## Homo sapiens Transcription termination factor 1, mitochondrial (MTERF1)

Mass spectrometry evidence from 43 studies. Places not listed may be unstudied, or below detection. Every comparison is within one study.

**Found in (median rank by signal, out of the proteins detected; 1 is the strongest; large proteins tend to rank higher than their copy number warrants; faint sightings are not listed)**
• 2-cell embryo  rank 2400 of 6100 (1 study)
• germinal vesicle oocytes  rank 2600 of 6000 (1 study)
• blastocyst  rank 2600 of 5800 (1 study)
• SaOS-2 cells  rank 2800 of 7000 (1 study)
• pancreatic tumor  rank 3300 of 7600 (1 study)
• Huh7 cells  rank 4500 of 11000 (1 study)
• T-REx-293 cells  rank 4600 of 8900 (1 study)
• SW480 cells  rank 4600 of 8800 (2 studies, 3600 to 5700)
• CD4+ T cells  rank 4300 of 7700 (1 study)
• KCNR cells  rank 4600 of 8700 (1 study)
• MEG-01 cells  rank 4300 of 7400 (1 study)
• LNCaP cells  rank 4700 of 7700 (2 studies, 3800 to 5500)
• K562 cells  rank 4500 of 7300 (2 studies, 3900 to 5200)
• U2OS cells  rank 4800 of 8000 (1 study)
• A549 cells (Homo sapiens with Influenza A virus)  rank 5200 of 8800 (2 studies, 5000 to 5400)
• HEK293 cells  rank 5800 of 11000 (1 study)
• HCT116 cells  rank 4900 of 7500 (4 studies, 3000 to 6600)
• NCI-H660 cells  rank 5500 of 9500 (1 study)
• MEL202 R625G-DEG cells  rank 5100 of 7900 (1 study)
• MIA PaCa-2 cells  rank 5300 of 8600 (1 study)
• MAST109 cells  rank 5400 of 8700 (1 study)
• SK-MEL-28 cells  rank 6300 of 11000 (1 study)
• MCF7 cells  rank 5800 of 8900 (1 study)
• prostate cancer cells  rank 6200 of 9600 (1 study)
• Mast97 cells  rank 5900 of 8700 (1 study)
• 1321N1 cells  rank 6700 of 11000 (1 study)
• LS180 cells  rank 6900 of 11000 (1 study)
• D283 Med cells  rank 6600 of 9600 (1 study)
• MDA-MB-468 cells  rank 7500 of 11000 (1 study)

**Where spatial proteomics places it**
• mitochondrion  HEK293 cells

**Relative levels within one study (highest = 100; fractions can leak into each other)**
• SK-BR-3 cells 100, LCC2 cells 51, HCC1954 cells 49, MCF7 cells 47, down to BT-549 cells 34
• HCC2157 cells 100, HCC1599 cells 76, SUM185PE cells 72, MDA-MB-231 cells 72, down to BT-549 cells 56

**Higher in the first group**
• 22Rv1 prostate cancer cells vs benign RWPE-1 cells, both in MEM — human 22Rv1 prostate cancer cells vs human RWPE-1 benign prostate epithelial cells — 1.8x (n=3)
• CB039 (24 h) vs DMSO — human HCT-116 colon cancer cells — 1.9x (n=4)
• narciclasine (24 h) vs DMSO — human HMC3 microglial cells — 1.6x (n=3)
• Torin2 (24 h) vs DMSO — human HMC3 microglial cells — 1.7x (n=3)
• MERS-CoV infection (24 h) vs mock — human Huh7 hepatoma cells — 1.5x (n=3)
• day 17 of differentiation vs day 0 iPSCs — human Ff-I01 iPSCs differentiated into hepatocyte-like cells in 2D culture — 2.4x (n=2)
• long-term estrogen deprivation vs parental regular medium — human MCF7 breast cancer cells — 1.7x (n=3)
• vvDD-IL15 vaccinia virus infection vs mock — human PANC-1 pancreatic carcinoma cells — 1.3x (n=4)
• vvDD-IL2 vaccinia virus infection vs mock — human PANC-1 pancreatic carcinoma cells — 1.3x (n=4)
• temozolomide for 6 days vs untreated — human U251 glioblastoma cells under continuous temozolomide treatment — 1.6x (n=5)

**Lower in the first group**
• IMT1 (96 h) vs untreated — cultured human cancer cells — 2x (n=5)
• covalent PIN1 inhibitor CL41 vs DMSO — cultured human cells — 1.5x (n=2)
• covalent PIN1 inhibitor CL71 vs DMSO — cultured human cells — 1.6x (n=2)
• embryoid body differentiation vs undifferentiated stem cells — embryoid bodies differentiated from human HS980 embryonic stem cells vs human HS980 embryonic stem cells — 1.6x (n=3)
• auxin-induced UPF1 depletion (24 h) vs DMSO — human HCT116 cells with auxin-inducible degron-tagged UPF1 — 1.5x (n=4)
• day 6 vs day 0 of neuronal differentiation — H9 human embryonic stem cells differentiating into induced neurons by NGN2 induction — 1.4x (n=2)
• day 8 vs day 0 of neuronal differentiation — H9 human embryonic stem cells differentiating into induced neurons by NGN2 induction — 1.4x (n=2)
• day 10 vs day 0 of neuronal differentiation — H9 human embryonic stem cells differentiating into induced neurons by NGN2 induction — 1.4x (n=2)
• day 12 vs day 0 of neuronal differentiation — H9 human embryonic stem cells differentiating into induced neurons by NGN2 induction — 1.6x (n=2)
• PC3 prostate cancer cells vs benign RWPE-1 cells, both in MEM — human PC3 prostate cancer cells vs human RWPE-1 benign prostate epithelial cells — 2x (n=3)
• differentiation for 10 days vs undifferentiated, wild type — human SH-SY5Y neuroblastoma cells — 1.9x (n=3)

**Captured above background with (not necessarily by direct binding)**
• unmodified AMANZI A RNA pull-down vs sense control RNA pull-down — RNA pull-downs from nuclear extract of human cultured cells — quantified only in AMANZI A unmodified (n=3)
• Flag-YTHDC1 pull-down vs empty vector pull-down — anti-FLAG pull-downs from human HEK293T cells — 4.2x (n=3)

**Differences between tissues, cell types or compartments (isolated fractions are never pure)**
• nucleus vs cytosol, resting cells — Homo sapiens CD4+ T cells — 5.6x higher (n=3)